# PA5343 (NAD-dependent epimerase/dehydratase domain-containing protein) in Pseudomonas aeruginosa

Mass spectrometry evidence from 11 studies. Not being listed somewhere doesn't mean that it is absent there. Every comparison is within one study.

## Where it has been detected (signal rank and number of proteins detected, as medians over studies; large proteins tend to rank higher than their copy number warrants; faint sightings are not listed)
- cultured cells (Pseudomonas aeruginosa with Pseudomonas phage WCHPA-P1)  #420 of 3400 (1 study)
- cultured cells  #1100 of 2800 (9 studies, middle half 770 to 1200)
- cultured cells (Pseudomonas aeruginosa with Pseudomonas phage phiKZ)  #1100 of 3000 (2 studies, 940 to 1300)
- intracellular in epithelial cells (Pseudomonas aeruginosa with Homo sapiens)  #2400 of 4200 (1 study)

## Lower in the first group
- piperacillin (4 h) vs untreated 4 h control — Pseudomonas aeruginosa clinical isolate LESB58 grown in cation-adjusted Mueller-Hinton broth — 1.5× (n=4)